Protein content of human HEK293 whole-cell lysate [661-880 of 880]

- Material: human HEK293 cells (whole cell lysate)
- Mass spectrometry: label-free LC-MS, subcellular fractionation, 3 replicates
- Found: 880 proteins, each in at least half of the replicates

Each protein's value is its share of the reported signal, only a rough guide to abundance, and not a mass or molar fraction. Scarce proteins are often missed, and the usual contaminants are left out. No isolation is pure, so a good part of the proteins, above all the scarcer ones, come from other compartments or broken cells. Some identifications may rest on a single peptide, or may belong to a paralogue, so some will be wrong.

rank,symbol,share (ppm),annotated_in
661,PCYOX1L,140,secreted
662,PSMC4,140,cytoplasm and nucleus
663,GLUL,140,cytoplasm and cytosol
664,SKIC2,140,nucleus and cytoplasm
665,PKP2,140,nucleus and cell junction
666,PPP2R5D,140,
667,SLC29A1,140,basolateral cell membrane and apical cell membrane
668,ADD2,140,cytoplasm and cytoskeleton
669,IARS1,140,cytoplasm and cytosol
670,CLTA,140,cytoplasmic vesicle membrane and membrane
671,SHTN1,140,perikaryon and cell projection
672,MYBBP1A,140,cytoplasm and nucleus
673,MOV10,140,cytoplasm and p-body
674,CA8,140,
675,TPBG,130,cell membrane
676,G3BP1,130,cytoplasm and cytosol
677,MAP4,130,cytoplasm and cytoskeleton
678,LETM1,130,mitochondrion
679,ZC3H15,130,cytoplasm and nucleus
680,NMT1,130,cytoplasm and cytosol
681,EPS15L1,130,
682,CKAP5,130,cytoplasm and cytoskeleton
683,HMOX2,130,
684,NPLOC4,130,cytoplasm and cytosol
685,MBLAC2,130,endoplasmic reticulum and cell membrane
686,NIF3L1,130,cytoplasm and nucleus
687,JUP,130,cell junction and adherens junction
688,ILVBL,130,endoplasmic reticulum
689,CNBP,130,nucleus and cytoplasm
690,PUS1,130,
691,SMCHD1,130,chromosome
692,COPA,130,cytoplasm and Golgi
693,ATP1A1,130,cell membrane and basolateral cell membrane
694,COPG1,130,cytoplasm and Golgi
695,CYFIP1,130,cytoplasm and perinuclear region
696,UBE2I,130,nucleus and cytoplasm
697,EFNB1,130,cell membrane and membrane raft
698,DBI,130,
699,EIF3I,130,cytoplasm
700,HSD17B12,120,endoplasmic reticulum
701,PSMC2,120,cytoplasm
702,UBA3,120,
703,SCYL2,120,
704,ALDH3A2,120,microsome membrane and endoplasmic reticulum
705,FUCA2,120,secreted
706,GGH,120,secreted and extracellular space
707,SLC25A3,120,
708,ECI2,120,mitochondrion and peroxisome
709,NTPCR,120,
710,RPA2,120,nucleus and pml body
711,UPF1,120,cytoplasm and p-body
712,UFL1,120,endoplasmic reticulum and cytoplasm
713,ASCC2,120,nucleus
714,BCCIP,110,nucleus and cytoplasm
715,PAK2,110,cytoplasm and nucleus
716,CCAR2,110,nucleus and cytoplasm
717,SKIC8,110,nucleus and cytoplasm
718,NAA25,110,cytoplasm
719,DRAP1,110,
720,MAN2B1,110,lysosome
721,SEC61A1,110,
722,RAB23,110,cell membrane and cytoplasm
723,XPOT,110,nucleus and cytoplasm
724,GET3,110,cytoplasm and endoplasmic reticulum
725,PRKAR2A,110,cytoplasm and cell membrane
726,hCG_2043426,110,
727,ACIN1,110,
728,UQCRC1,110,mitochondrion
729,SPTBN2,110,cytoplasm and cytoskeleton
730,PAFAH1B1,110,cytoplasm and cytoskeleton
731,NUDCD2,110,chromosome and centromere
732,GNAI2,110,cytoplasm and cytoskeleton
733,IPO7,110,cytoplasm and nucleus
734,PRKAR1A,110,cell membrane
735,LAMTOR2,110,late endosome membrane and lysosome
736,CDKN2A,100,cytoplasm and nucleus
737,ERP44,100,endoplasmic reticulum
738,DCTN1,100,
739,PTRHD1,100,
740,UNC45A,100,cytoplasm and perinuclear region
741,MACF1,100,
742,USP10,100,cytoplasm and nucleus
743,MTREX,100,nucleus and nucleoplasm
744,OCLN,100,
745,GNL3,100,nucleus and nucleolus
746,ACACA,100,cytoplasm and cytosol
747,PLOD3,100,rough endoplasmic reticulum and endoplasmic reticulum
748,SCRIB,100,
749,ALDH1A2,100,cytoplasm
750,FTO,99,nucleus and cytoplasm
751,ATP6V1A,98,cytoplasm and cytosol
752,GTPBP1,98,cytoplasm
753,AP3B1,98,cytoplasmic vesicle and clathrin-coated vesicle membrane
754,PRDX4,97,cytoplasm and endoplasmic reticulum
755,HMBS,95,cytoplasm and cytosol
756,ERMP1,95,endoplasmic reticulum
757,EXOC3,95,cytoplasm and perinuclear region
758,MYO5A,94,
759,NAE1,94,cell membrane
760,PALS2,93,membrane
761,KIF11,93,cytoplasm and cytoskeleton
762,FABP5,92,cytoplasm and nucleus
763,A0A0D9SF60,90,
764,SNTB2,89,membrane and cytoplasmic vesicle
765,PSMB1,88,cytoplasm and nucleus
766,AGPS,87,peroxisome
767,CHID1,87,secreted and lysosome
768,VAMP7,87,cytoplasmic vesicle and secretory vesicle membrane
769,CPVL,86,
770,EPCAM,84,
771,STK39,83,cytoplasm and nucleus
772,MAPK1,83,cytoplasm and cytoskeleton
773,SART3,82,nucleus and nucleoplasm
774,METAP2,81,cytoplasm
775,EMC2,81,endoplasmic reticulum
776,PSMB7,81,cytoplasm and nucleus
777,ALCAM,80,cell membrane and cell projection
778,PDLIM1,78,cytoplasm and cytoskeleton
779,AARS2,78,mitochondrion
780,RMDN3,78,mitochondrion and cytoplasm
781,A0A087X020,77,
782,PDCD6IP,77,cytoplasm and cytosol
783,FARP1,76,
784,GPD2,76,mitochondrion
785,LAMP1,75,lysosome and endosome membrane
786,LYN,75,cell membrane and nucleus
787,GNB1,72,
788,SRM,72,
789,RFC2,71,nucleus
790,A0A087WT80,70,
791,LAMTOR5,70,
792,NCKAP1,68,cell membrane and cell projection
793,BABAM2,68,
794,A0A087WYN9,66,
795,NUP210,66,nucleus and nuclear pore complex
796,KANK2,66,cytoplasm and mitochondrion
797,RPL31,65,
798,P3H1,65,endoplasmic reticulum and secreted
799,CAMK1,63,cytoplasm and nucleus
800,RAB21,62,endoplasmic reticulum and Golgi
801,ZC3HAV1,62,
802,AP1B1,61,Golgi and cytoplasmic vesicle
803,SPR,60,cytoplasm
804,SHOC2,60,cytoplasm and nucleus
805,IQGAP2,58,
806,SEC23IP,56,cytoplasmic vesicle and copii-coated vesicle membrane
807,PTK7,55,membrane and cell junction
808,USP9X,55,cytoplasm and cytosol
809,PRKAG1,54,
810,LRCH2,54,
811,SCAMP3,54,membrane
812,TNPO1,53,cytoplasm and nucleus
813,ANKFY1,52,cytoplasm and endosome membrane
814,CTSC,51,lysosome
815,ERLEC1,51,endoplasmic reticulum
816,DDI2,50,cytoplasm and cytosol
817,BOP1,50,nucleus and nucleolus
818,DNAJC10,50,endoplasmic reticulum
819,SHKBP1,49,
820,AP2A2,49,cell membrane and membrane
821,GOLIM4,49,Golgi and endosome membrane
822,CDH2,48,cell membrane and sarcolemma
823,SACM1L,47,endoplasmic reticulum and Golgi
824,DNM2,46,cytoplasm and cytoskeleton
825,NIBAN2,46,cytoplasm and cytosol
826,EMC1,45,endoplasmic reticulum
827,LIN7C,45,cell membrane and basolateral cell membrane
828,S100A11,45,cytoplasm and nucleus
829,PLXNB2,45,cell membrane
830,DIP2B,45,cell projection and dendrite
831,SCARB2,44,lysosome
832,ITPR3,43,endoplasmic reticulum and cytoplasmic vesicle
833,LARP1,43,cytoplasm and cytoplasmic granule
834,RP2,43,cell membrane and cell projection
835,CPD,43,cell membrane
836,SEPTIN9,42,cytoplasm and cytoskeleton
837,LIG1,42,nucleus
838,IPO5,41,cytoplasm and nucleus
839,ULBP1,40,cell membrane and endoplasmic reticulum
840,EXOC4,39,midbody and midbody ring
841,CXADR,37,cell membrane and basolateral cell membrane
842,DTNA,37,cytoplasm and synapse
843,H0Y7L2,36,
844,EPHA7,36,cell membrane
845,KPNA6,36,
846,PLCD3,35,membrane and cytoplasm
847,CARMIL1,34,cytoplasm and cytoskeleton
848,SAMM50,34,mitochondrion and cytoplasm
849,ABCC4,34,basolateral cell membrane and apical cell membrane
850,RFTN1,33,cell membrane and cytoplasm
851,FERMT2,32,cytoplasm and cell cortex
852,SNTB1,32,cell membrane and sarcolemma
853,PPIC,31,cytoplasm
854,P4HA2,31,endoplasmic reticulum
855,ENPP1,30,cell membrane and basolateral cell membrane
856,ATP2B1,30,cell membrane and basolateral cell membrane
857,TBC1D10B,29,cytoplasm and cell membrane
858,SLC12A9,29,cell membrane and lysosome
859,BMP2K,26,nucleus
860,RAB35,24,cell membrane and membrane
861,ARSA,24,
862,SLC5A6,23,cell membrane and apical cell membrane
863,SLC39A14,23,cell membrane and apical cell membrane
864,LNPEP,23,cell membrane and secreted
865,ANK3,20,cytoplasm and cytoskeleton
866,EXOC8,20,cytoplasm and perinuclear region
867,YES1,20,
868,PTPRK,19,cell junction and adherens junction
869,ITGA6,18,cell membrane
870,PRKAA1,18,cytoplasm and nucleus
871,THOP1,18,cytoplasm
872,ERBIN,15,cell junction and hemidesmosome
873,ACAA1,14,peroxisome
874,ADAM10,13,cell membrane and Golgi
875,STK11IP,13,cytoplasm
876,DIP2C,13,
877,ATP11A,12,
878,HSPA12A,8.1,cytoplasm and nucleus
879,RAB11FIP5,6.5,cytoplasm and recycling endosome membrane
880,BAIAP2,3.6,